Title: serpin A3-8 (XP_020955331.1), Sus scrofa

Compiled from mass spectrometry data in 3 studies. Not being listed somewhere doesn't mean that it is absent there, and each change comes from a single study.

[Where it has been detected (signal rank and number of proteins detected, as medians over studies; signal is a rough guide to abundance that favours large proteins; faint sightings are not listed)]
• maxillary alveolar bone  rank 37 of 430 (1 study)
• mandibular alveolar bone  rank 37 of 400 (1 study)
• skeletal muscle (thigh)  rank 270 of 1700 (1 study)
• skeletal muscle (upper arm)  rank 280 of 1600 (1 study)
• heart  rank 300 of 1300 (2 studies, 280 to 310)
• triceps brachii muscle  rank 260 of 950 (1 study)
• biceps femoris muscle  rank 270 of 910 (1 study)
• skeletal muscle  rank 430 of 1800 (2 studies, 200 to 660)